== PE 15-MHDA_18:1 ==

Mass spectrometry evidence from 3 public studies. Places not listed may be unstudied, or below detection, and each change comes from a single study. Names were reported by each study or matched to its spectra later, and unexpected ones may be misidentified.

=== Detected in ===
HT-1080 cells (Homo sapiens) | 1 study
heart (Mus musculus) | 1 study
blood plasma (Mus musculus) | 1 study

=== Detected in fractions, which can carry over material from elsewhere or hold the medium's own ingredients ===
kidney cortex, mitochondria (Rattus norvegicus) | 1 study